== XP_005655974.2 – persulfide dioxygenase ETHE1, mitochondrial, Sus scrofa ==

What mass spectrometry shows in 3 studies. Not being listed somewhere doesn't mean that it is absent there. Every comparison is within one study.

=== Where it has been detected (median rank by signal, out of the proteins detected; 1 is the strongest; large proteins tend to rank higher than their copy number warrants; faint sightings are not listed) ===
- heart | rank 680 of 1300 (2 studies, 560 to 800)
- muscle satellite cells | rank 1400 of 2700 (1 study)
- skeletal muscle | rank 1400 of 2100 (1 study)